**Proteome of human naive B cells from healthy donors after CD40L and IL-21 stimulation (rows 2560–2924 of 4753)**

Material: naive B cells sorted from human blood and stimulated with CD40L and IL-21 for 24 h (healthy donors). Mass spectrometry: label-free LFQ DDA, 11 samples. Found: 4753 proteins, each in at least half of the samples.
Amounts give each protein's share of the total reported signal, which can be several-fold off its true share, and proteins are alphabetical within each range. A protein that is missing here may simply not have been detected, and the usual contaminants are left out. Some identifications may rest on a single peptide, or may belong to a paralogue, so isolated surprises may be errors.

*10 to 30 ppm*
4682
AARSD1 Alanyl-tRNA editing protein Aarsd1 [Q9BTE6]
AATF Protein AATF [Q9NY61]
ABR Active breakpoint cluster region-related protein [Q12979]
ACOT13 Acyl-coenzyme A thioesterase 13 [Q9NPJ3]
ACSL5 Long-chain-fatty-acid--CoA ligase 5 [Q9ULC5]
ACTR1B Beta-centractin [P42025]
ADARB1 Double-stranded RNA-specific editase 1 [P78563]
AFTPH Aftiphilin [Q6ULP2]
ago.02 [129]
AGPS Alkyldihydroxyacetonephosphate synthase, peroxisomal [O00116]
AHCTF1 Protein ELYS [Q8WYP5]
AKT1 RAC-alpha serine/threonine-protein kinase [P31749]
AMDHD2 N-acetylglucosamine-6-phosphate deacetylase [Q9Y303]
ANKLE2 Ankyrin repeat and LEM domain-containing protein 2 [Q86XL3]
ANKRD13A Ankyrin repeat domain-containing protein 13A [Q8IZ07]
AP1G2 AP-1 complex subunit gamma-like 2 [O75843]
AP1S2 AP-1 complex subunit sigma-2 [P56377]
AP2A2 AP-2 complex subunit alpha-2 [O94973]
AP2S1 AP-2 complex subunit sigma [P53680]
AP3S1 AP-3 complex subunit sigma-1 [Q92572]
APAF1 Apoptotic protease-activating factor 1 [O14727]
APOA1 Apolipoprotein A-I [P02647]
ARFGEF2 Brefeldin A-inhibited guanine nucleotide-exchange protein 2 [Q9Y6D5]
ARNT Aryl hydrocarbon receptor nuclear translocator [P27540]
ASUN [372]
ATF7IP Activating transcription factor 7-interacting protein 1 [Q6VMQ6]
ATP2B1 Plasma membrane calcium-transporting ATPase 1 [P20020]
ATP5S [417]
ATP6V0D1 V-type proton ATPase subunit d 1 [P61421]
ATP6V1C1 V-type proton ATPase subunit C 1 [P21283]
ATP6V1F V-type proton ATPase subunit F [Q16864]
BCL10 B-cell lymphoma/leukemia 10 [O95999]
BCL2L13 Bcl-2-like protein 13 [Q9BXK5]
BLK Tyrosine-protein kinase Blk [P51451]
BLOC1S1 Biogenesis of lysosome-related organelles complex 1 subunit 1 [P78537]
BLOC1S2 Biogenesis of lysosome-related organelles complex 1 subunit 2 [Q6QNY1]
BRAF Serine/threonine-protein kinase B-raf [P15056]
BRD8 Bromodomain-containing protein 8 [Q9H0E9]
C11orf98 Uncharacterized protein C11orf98 [E9PRG8]
C16orf62 [599]
C20orf27 [621]
CALCOCO2 Calcium-binding and coiled-coil domain-containing protein 2 [Q13137]
CAMK2G Calcium/calmodulin-dependent protein kinase type II subunit gamma [Q13555]
CARM1 Histone-arginine methyltransferase CARM1 [Q86X55]
CCBL1 [722]
CCDC9 Coiled-coil domain-containing protein 9 [Q9Y3X0]
CCT6B T-complex protein 1 subunit zeta-2 [Q92526]
CD2BP2 CD2 antigen cytoplasmic tail-binding protein 2 [O95400]
CD38 ADP-ribosyl cyclase/cyclic ADP-ribose hydrolase 1 [P28907]
CD58 Lymphocyte function-associated antigen 3 [P19256]
CDK9 Cyclin-dependent kinase 9 [P50750]
CHCHD4 Mitochondrial intermembrane space import and assembly protein 40 [Q8N4Q1]
CHMP2A Charged multivesicular body protein 2a [O43633]
CHMP7 Charged multivesicular body protein 7 [Q8WUX9]
CLEC11A C-type lectin domain family 11 member A [Q9Y240]
CLIP1 CAP-Gly domain-containing linker protein 1 [P30622]
CMSS1 Protein CMSS1 [Q9BQ75]
COA3 Cytochrome c oxidase assembly factor 3 homolog, mitochondrial [Q9Y2R0]
COA4 Cytochrome c oxidase assembly factor 4 homolog, mitochondrial [Q9NYJ1]
COL1A1 Collagen alpha-1(I) chain [P02452]
COL5A2 Collagen alpha-2(V) chain [P05997]
COL6A3 Collagen alpha-3(VI) chain [P12111]
COMMD8 COMM domain-containing protein 8 [Q9NX08]
COQ5 2-methoxy-6-polyprenyl-1,4-benzoquinol methylase, mitochondrial [Q5HYK3]
COQ9 Ubiquinone biosynthesis protein COQ9, mitochondrial [O75208]
COX20 Cytochrome c oxidase assembly protein COX20, mitochondrial [Q5RI15]
COX7A2L Cytochrome c oxidase subunit 7A2-like, mitochondrial [O14548]
CPOX Oxygen-dependent coproporphyrinogen-III oxidase, mitochondrial [P36551]
CPT1A Carnitine O-palmitoyltransferase 1, liver isoform [P50416]
CR2 Complement receptor type 2 [P20023]
CSNK1A1 Casein kinase I isoform alpha [P48729]
CTDSPL2 CTD small phosphatase-like protein 2 [Q05D32]
CXXC1 CXXC-type zinc finger protein 1 [Q9P0U4]
CYLD Ubiquitin carboxyl-terminal hydrolase CYLD [Q9NQC7]
DBT Lipoamide acyltransferase component of branched-chain alpha-keto acid dehydrogenase complex, mitochondrial [P11182]
DDX56 Probable ATP-dependent RNA helicase DDX56 [Q9NY93]
DHRS4 Dehydrogenase/reductase SDR family member 4 [Q9BTZ2]
DHTKD1 2-oxoadipate dehydrogenase complex component E1 [Q96HY7]
DHX16 Pre-mRNA-splicing factor ATP-dependent RNA helicase DHX16 [O60231]
DLGAP4 Disks large-associated protein 4 [Q9Y2H0]
DNAJB6 DnaJ homolog subfamily B member 6 [O75190]
DNAJC10 DnaJ homolog subfamily C member 10 [Q8IXB1]
DNAJC11 DnaJ homolog subfamily C member 11 [Q9NVH1]
DOK3 Docking protein 3 [Q7L591]
DPM3 Dolichol-phosphate mannosyltransferase subunit 3 [Q9P2X0]
DPP7 Dipeptidyl peptidase 2 [Q9UHL4]
DPP9 Dipeptidyl peptidase 9 [Q86TI2]
DPY19L1 Protein C-mannosyl-transferase DPY19L1 [Q2PZI1]
DSN1 Kinetochore-associated protein DSN1 homolog [Q9H410]
DTNBP1 Dysbindin [Q96EV8]
DTX3L E3 ubiquitin-protein ligase DTX3L [Q8TDB6]
DYNLRB1/DYNLRB2 Dynein light chain roadblock-type 1 [Q9NP97]
DYNLT3 Dynein light chain Tctex-type 3 [P51808]
ENO3 Beta-enolase [P13929]
EP300 Histone acetyltransferase p300 [Q09472]
ERAP2 Endoplasmic reticulum aminopeptidase 2 [Q6P179]
ERLIN2 Erlin-2 [O94905]
EVI2B Protein EVI2B [P34910]
EXOC4 Exocyst complex component 4 [Q96A65]
EXOSC2 Exosome complex component RRP4 [Q13868]
EXOSC3 Exosome complex component RRP40 [Q9NQT5]
EXOSC5 Exosome complex component RRP46 [Q9NQT4]
EXOSC6 Exosome complex component MTR3 [Q5RKV6]
F13A1 Coagulation factor XIII A chain [P00488]
FAHD1 Oxaloacetate tautomerase FAHD1, mitochondrial [Q6P587]
FAM169A Soluble lamin-associated protein of 75 kDa [Q9Y6X4]
FAM50A Protein FAM50A [Q14320]
FBLL1 RNA 2'-O-methyltransferase FBLL1 [A6NHQ2]
FBP1 Fructose-1,6-bisphosphatase 1 [P09467]
FCER2 Low affinity immunoglobulin epsilon Fc receptor [P06734]
FCHSD2 F-BAR and double SH3 domains protein 2 [O94868]
FGR Tyrosine-protein kinase Fgr [P09769]
FXN Frataxin, mitochondrial [Q16595]
GABARAPL2 Gamma-aminobutyric acid receptor-associated protein-like 2 [P60520]
GALT Galactose-1-phosphate uridylyltransferase [P07902]
GBP4 Guanylate-binding protein 4 [Q96PP9]
GIGYF2 GRB10-interacting GYF protein 2 [Q6Y7W6]
GIT1 ARF GTPase-activating protein GIT1 [Q9Y2X7]
GLTP Glycolipid transfer protein [Q9NZD2]
GMEB2 Glucocorticoid modulatory element-binding protein 2 [Q9UKD1]
GNB4 Guanine nucleotide-binding protein subunit beta-4 [Q9HAV0]
GNE Bifunctional UDP-N-acetylglucosamine 2-epimerase/N-acetylmannosamine kinase [Q9Y223]
GNG5 Guanine nucleotide-binding protein G(I)/G(S)/G(O) subunit gamma-5 [P63218]
GNPDA1 Glucosamine-6-phosphate deaminase 1 [P46926]
GPATCH8 G patch domain-containing protein 8 [Q9UKJ3]
GRAP GRB2-related adapter protein [Q13588]
GSTM1 Glutathione S-transferase Mu 1 [P09488]
GUK1 Guanylate kinase [Q16774]
HBS1L HBS1-like protein [Q9Y450]
HDAC6 Protein deacetylase HDAC6 [Q9UBN7]
HDHD1 [2161]
HEATR5B HEAT repeat-containing protein 5B [Q9P2D3]
HERPUD1 Homocysteine-responsive endoplasmic reticulum-resident ubiquitin-like domain member 1 protein [Q15011]
HSD17B8 (3R)-3-hydroxyacyl-CoA dehydrogenase [Q92506]
HSPBP1 Hsp70-binding protein 1 [Q9NZL4]
HTATIP2 Protein HTATIP2 [Q9BUP3]
HTT Huntingtin [P42858]
IDE Insulin-degrading enzyme [P14735]
IGF2 Insulin-like growth factor 2 [P01344]
IGHV4-61 Immunoglobulin heavy variable 4-61 [A0A0C4DH41]
IKBKG NF-kappa-B essential modulator [Q9Y6K9]
IMPDH1 Inosine-5'-monophosphate dehydrogenase 1 [P20839]
IPO9 Importin-9 [Q96P70]
IRF2BPL Probable E3 ubiquitin-protein ligase IRF2BPL [Q9H1B7]
ISCU Iron-sulfur cluster assembly enzyme ISCU [Q9H1K1]
ITCH E3 ubiquitin-protein ligase Itchy homolog [Q96J02]
ITGAL Integrin alpha-L [P20701]
ITPRIP Inositol 1,4,5-trisphosphate receptor-interacting protein [Q8IWB1]
JCHAIN Immunoglobulin J chain [P01591]
JUNB Transcription factor JunB [P17275]
KANSL1 KAT8 regulatory NSL complex subunit 1 [Q7Z3B3]
KAT7 Histone acetyltransferase KAT7 [O95251]
KIAA1429 [2581]
KIF3B Kinesin-like protein KIF3B [O15066]
KMT2A Histone-lysine N-methyltransferase 2A [Q03164]
KPNA1 Importin subunit alpha-5 [P52294]
LANCL2 LanC-like protein 2 [Q9NS86]
LCMT1 Leucine carboxyl methyltransferase 1 [Q9UIC8]
LIG3 DNA ligase 3 [P49916]
LIN7C Protein lin-7 homolog C [Q9NUP9]
LPP Lipoma-preferred partner [Q93052]
LRCH1 Leucine-rich repeat and calponin homology domain-containing protein 1 [Q9Y2L9]
LSG1 Large subunit GTPase 1 homolog [Q9H089]
LZTFL1 Leucine zipper transcription factor-like protein 1 [Q9NQ48]
MAGT1 Dolichyl-diphosphooligosaccharide--protein glycosyltransferase subunit MAGT1 [Q9H0U3]
MALT1 Mucosa-associated lymphoid tissue lymphoma translocation protein 1 [Q9UDY8]
MAPK15 Mitogen-activated protein kinase 15 [Q8TD08]
MAPKAPK2 MAP kinase-activated protein kinase 2 [P49137]
MCM7 DNA replication licensing factor MCM7 [P33993]
MEMO1 Protein MEMO1 [Q9Y316]
MFF Mitochondrial fission factor [Q9GZY8]
MGST3 Glutathione S-transferase 3, mitochondrial [O14880]
MIA2 Melanoma inhibitory activity protein 2 [Q96PC5]
MIOS GATOR2 complex protein MIOS [Q9NXC5]
MORF4L1 Mortality factor 4-like protein 1 [Q9UBU8]
MRPL24 Large ribosomal subunit protein uL24m [Q96A35]
MRPL37 Large ribosomal subunit protein mL37 [Q9BZE1]
MRPL39 Large ribosomal subunit protein mL39 [Q9NYK5]
MRPL4 Large ribosomal subunit protein uL4m [Q9BYD3]
MRPL44 Large ribosomal subunit protein mL44 [Q9H9J2]
MRPL47 Large ribosomal subunit protein uL29m [Q9HD33]
MRPL49 Large ribosomal subunit protein mL49 [Q13405]
MRPS30 Large ribosomal subunit protein mL65 [Q9NP92]
MRPS5 Small ribosomal subunit protein uS5m [P82675]
MSI2 RNA-binding protein Musashi homolog 2 [Q96DH6]
MT-CO3 Cytochrome c oxidase subunit 3 [P00414]
MTA1 Metastasis-associated protein MTA1 [Q13330]
MYO1F Unconventional myosin-If [O00160]
NCOR1 Nuclear receptor corepressor 1 [O75376]
NDRG3 Protein NDRG3 [Q9UGV2]
NDUFA12 NADH dehydrogenase [ubiquinone] 1 alpha subcomplex subunit 12 [Q9UI09]
NDUFB1 NADH dehydrogenase [ubiquinone] 1 beta subcomplex subunit 1 [O75438]
NDUFB3 NADH dehydrogenase [ubiquinone] 1 beta subcomplex subunit 3 [O43676]
NDUFB8 NADH dehydrogenase [ubiquinone] 1 beta subcomplex subunit 8, mitochondrial [O95169]
NDUFS8 NADH dehydrogenase [ubiquinone] iron-sulfur protein 8, mitochondrial [O00217]
NEK7 Serine/threonine-protein kinase Nek7 [Q8TDX7]
NELFCD Negative elongation factor C/D [Q8IXH7]
NELFE Negative elongation factor E [P18615]
NGDN Neuroguidin [Q8NEJ9]
NIP7 60S ribosome subunit biogenesis protein NIP7 homolog [Q9Y221]
NIPBL Nipped-B-like protein [Q6KC79]
NKRF NF-kappa-B-repressing factor [O15226]
NOB1 RNA-binding protein NOB1 [Q9ULX3]
NOL10 Nucleolar protein 10 [Q9BSC4]
NOP9 Nucleolar protein 9 [Q86U38]
NPC2 NPC intracellular cholesterol transporter 2 [P61916]
NR2C2AP Nuclear receptor 2C2-associated protein [Q86WQ0]
NR3C1 Glucocorticoid receptor [P04150]
NSDHL Sterol-4-alpha-carboxylate 3-dehydrogenase, decarboxylating [Q15738]
NSL1 Kinetochore-associated protein NSL1 homolog [Q96IY1]
NSMCE2 E3 SUMO-protein ligase NSE2 [Q96MF7]
NUDCD2 NudC domain-containing protein 2 [Q8WVJ2]
NUP188 Nucleoporin NUP188 [Q5SRE5]
NUP43 Nucleoporin Nup43 [Q8NFH3]
OCIAD2 OCIA domain-containing protein 2 [Q56VL3]
OSBPL9 Oxysterol-binding protein-related protein 9 [Q96SU4]
OTULIN Ubiquitin thioesterase otulin [Q96BN8]
PANK4 4'-phosphopantetheine phosphatase [Q9NVE7]
PCCA Propionyl-CoA carboxylase alpha chain, mitochondrial [P05165]
PCM1 Pericentriolar material 1 protein [Q15154]
PDK3 [Pyruvate dehydrogenase (acetyl-transferring)] kinase isozyme 3, mitochondrial [Q15120]
PECAM1 Platelet endothelial cell adhesion molecule [P16284]
PEF1 Peflin [Q9UBV8]
PEX11B Peroxisomal membrane protein 11B [O96011]
PHAX Phosphorylated adapter RNA export protein [Q9H814]
PHF1 PHD finger protein 1 [O43189]
PHF3 PHD finger protein 3 [Q92576]
PIK3C2B Phosphatidylinositol 4-phosphate 3-kinase C2 domain-containing subunit beta [O00750]
PLCG1 1-phosphatidylinositol 4,5-bisphosphate phosphodiesterase gamma-1 [P19174]
PLEKHF1 Pleckstrin homology domain-containing family F member 1 [Q96S99]
PLGRKT Plasminogen receptor (KT) [Q9HBL7]
PLP2 Proteolipid protein 2 [Q04941]
POFUT1 GDP-fucose protein O-fucosyltransferase 1 [Q9H488]
POLB DNA polymerase beta [P06746]
POLE3 DNA polymerase epsilon subunit 3 [Q9NRF9]
POLR1A DNA-directed RNA polymerase I subunit RPA1 [O95602]
POLR2G DNA-directed RNA polymerase II subunit RPB7 [P62487]
POLR2J3/POLR2J/POLR2J2 DNA-directed RNA polymerase II subunit RPB11-b2 [Q9H1A7]
POTEE/POTEF/POTEI POTE ankyrin domain family member E [Q6S8J3]
PPAN Suppressor of SWI4 1 homolog [Q9NQ55]
PPHLN1 Periphilin-1 [Q8NEY8]
PPIL4 Peptidyl-prolyl cis-trans isomerase-like 4 [Q8WUA2]
PPP1R14B Protein phosphatase 1 regulatory subunit 14B [Q96C90]
PRCC Proline-rich protein PRCC [Q92733]
PRCP Lysosomal Pro-X carboxypeptidase [P42785]
PRKAB1 5'-AMP-activated protein kinase subunit beta-1 [Q9Y478]
PRKACA cAMP-dependent protein kinase catalytic subunit alpha [P17612]
PRPF38A Pre-mRNA-splicing factor 38A [Q8NAV1]
PRPF39 Pre-mRNA-processing factor 39 [Q86UA1]
PSMB5 Proteasome subunit beta type-5 [P28074]
PSMB6 Proteasome subunit beta type-6 [P28072]
PTCD3 Small ribosomal subunit protein mS39 [Q96EY7]
PTGES2 Prostaglandin E synthase 2 [Q9H7Z7]
PTPN2 Tyrosine-protein phosphatase non-receptor type 2 [P17706]
PTPN7 Tyrosine-protein phosphatase non-receptor type 7 [P35236]
PTRH2 Peptidyl-tRNA hydrolase 2, mitochondrial [Q9Y3E5]
PTRHD1 Putative peptidyl-tRNA hydrolase PTRHD1 [Q6GMV3]
PYCR1 Pyrroline-5-carboxylate reductase 1, mitochondrial [P32322]
QRICH1 Transcriptional regulator QRICH1 [Q2TAL8]
QTRTD1 [4163]
RABGAP1 Rab GTPase-activating protein 1 [Q9Y3P9]
RABGEF1 Rab5 GDP/GTP exchange factor [Q9UJ41]
RABIF Guanine nucleotide exchange factor MSS4 [P47224]
RABL6 Rab-like protein 6 [Q3YEC7]
RBBP6 E3 ubiquitin-protein ligase RBBP6 [Q7Z6E9]
RBM34 RNA-binding protein 34 [P42696]
RBM42 RNA-binding protein 42 [Q9BTD8]
RER1 Protein RER1 [O15258]
RFC2 Replication factor C subunit 2 [P35250]
RFC3 Replication factor C subunit 3 [P40938]
RGS19 Regulator of G-protein signaling 19 [P49795]
RHOT2 Mitochondrial Rho GTPase 2 [Q8IXI1]
RIC8A Chaperone Ric-8A [Q9NPQ8]
RIF1 Telomere-associated protein RIF1 [Q5UIP0]
RING1 E3 ubiquitin-protein ligase RING1 [Q06587]
RLTPR [4365]
RNF2 E3 ubiquitin-protein ligase RING2 [Q99496]
RPL26L1 Ribosomal protein uL24-like [Q9UNX3]
RRP15 RRP15-like protein [Q9Y3B9]
RRP7A Ribosomal RNA-processing protein 7 homolog A [Q9Y3A4]
SAR1B Small COPII coat GTPase SAR1B [Q9Y6B6]
SCAF1 Splicing factor, arginine/serine-rich 19 [Q9H7N4]
SDF2L1 Stromal cell-derived factor 2-like protein 1 [Q9HCN8]
SDR39U1 Epimerase family protein SDR39U1 [Q9NRG7]
SEC24B Protein transport protein Sec24B [O95487]
SERF2 Small EDRK-rich factor 2 [P84101]
SERPINH1 Serpin H1 [P50454]
SHMT1 Serine hydroxymethyltransferase, cytosolic [P34896]
SHOC2 Leucine-rich repeat protein SHOC-2 [Q9UQ13]
SLAIN2 SLAIN motif-containing protein 2 [Q9P270]
SLC16A1 Monocarboxylate transporter 1 [P53985]
SLC25A20 Mitochondrial carnitine/acylcarnitine carrier protein [O43772]
SLC35A4 [4810]
SLC4A2 Anion exchange protein 2 [P04920]
SLC7A5 Large neutral amino acids transporter small subunit 1 [Q01650]
SLIT1 Slit homolog 1 protein [O75093]
SMAD3 Mothers against decapentaplegic homolog 3 [P84022]
SNX17 Sorting nexin-17 [Q15036]
SNX27 Sorting nexin-27 [Q96L92]
SP1 Transcription factor Sp1 [P08047]
SP3 Transcription factor Sp3 [Q02447]
SQLE Squalene monooxygenase [Q14534]
SRC Proto-oncogene tyrosine-protein kinase Src [P12931]
ST6GAL1 Beta-galactoside alpha-2,6-sialyltransferase 1 [P15907]
STAG1 Cohesin subunit SA-1 [Q8WVM7]
STK38 Serine/threonine-protein kinase 38 [Q15208]
STMN2 Stathmin-2 [Q93045]
STT3B Dolichyl-diphosphooligosaccharide--protein glycosyltransferase subunit STT3B [Q8TCJ2]
STX12 Syntaxin-12 [Q86Y82]
SULT1E1 Sulfotransferase 1E1 [P49888]
SYF2 Pre-mRNA-splicing factor SYF2 [O95926]
TACO1 Translational activator of cytochrome c oxidase 1 [Q9BSH4]
TEX10 Testis-expressed protein 10 [Q9NXF1]
TFEB Transcription factor EB [P19484]
TFIP11 Tuftelin-interacting protein 11 [Q9UBB9]
TGM2 Protein-glutamine gamma-glutamyltransferase 2 [P21980]
THAP11 THAP domain-containing protein 11 [Q96EK4]
THNSL1 Threonine synthase-like 1 [Q8IYQ7]
TIMMDC1 Complex I assembly factor TIMMDC1, mitochondrial [Q9NPL8]
TLE3 Transducin-like enhancer protein 3 [Q04726]
TMED4 Transmembrane emp24 domain-containing protein 4 [Q7Z7H5]
TMED8 Protein TMED8 [Q6PL24]
TMEM126A Transmembrane protein 126A [Q9H061]
TMEM214 Transmembrane protein 214 [Q6NUQ4]
TMEM55B [5351]
TMX4 Thioredoxin-related transmembrane protein 4 [Q9H1E5]
TNIP1 TNFAIP3-interacting protein 1 [Q15025]
TOMM20 Mitochondrial import receptor subunit TOM20 homolog [Q15388]
TPRKB EKC/KEOPS complex subunit TPRKB [Q9Y3C4]
TRAFD1 TRAF-type zinc finger domain-containing protein 1 [O14545]
TRAPPC3 Trafficking protein particle complex subunit 3 [O43617]
TRIM38 E3 ubiquitin-protein ligase TRIM38 [O00635]
TRIP11 Thyroid receptor-interacting protein 11 [Q15643]
TRMT1L tRNA (guanine(27)-N(2))-dimethyltransferase [Q7Z2T5]
TRMT6 tRNA (adenine(58)-N(1))-methyltransferase non-catalytic subunit TRM6 [Q9UJA5]
TRMT61A tRNA (adenine(58)-N(1))-methyltransferase catalytic subunit TRMT61A [Q96FX7]
TSR1 Pre-rRNA-processing protein TSR1 homolog [Q2NL82]
TTC37 [5523]
TTC4 Tetratricopeptide repeat protein 4 [O95801]
TUBA1C Tubulin alpha-1C chain [Q9BQE3]
TUBB6 Tubulin beta-6 chain [Q9BUF5]
TUBG1/TUBG2 Tubulin gamma-1 chain [P23258]
TXN2 Thioredoxin, mitochondrial [Q99757]
TXNDC9 Thioredoxin domain-containing protein 9 [O14530]
UBAC2 Ubiquitin-associated domain-containing protein 2 [Q8NBM4]
UBE3A Ubiquitin-protein ligase E3A [Q05086]
UBQLN4 Ubiquilin-4 [Q9NRR5]
UBR1 E3 ubiquitin-protein ligase UBR1 [Q8IWV7]
UBXN4 UBX domain-containing protein 4 [Q92575]
UGDH UDP-glucose 6-dehydrogenase [O60701]
VAC14 Protein VAC14 homolog [Q08AM6]
VAMP7 Vesicle-associated membrane protein 7 [P51809]
VCPIP1 Deubiquitinating protein VCPIP1 [Q96JH7]
VPS36 Vacuolar protein-sorting-associated protein 36 [Q86VN1]
VTI1B Vesicle transport through interaction with t-SNAREs homolog 1B [Q9UEU0]
WDR48 WD repeat-containing protein 48 [Q8TAF3]
WRNIP1 ATPase WRNIP1 [Q96S55]
XPC DNA repair protein complementing XP-C cells [Q01831]
XPOT Exportin-T [O43592]
ZC3H13 Zinc finger CCCH domain-containing protein 13 [Q5T200]
ZMAT2 Zinc finger matrin-type protein 2 [Q96NC0]
ZNF24 Zinc finger protein 24 [P17028]
ZNF384 Zinc finger protein 384 [Q8TF68]
ZNF598 E3 ubiquitin-protein ligase ZNF598 [Q86UK7]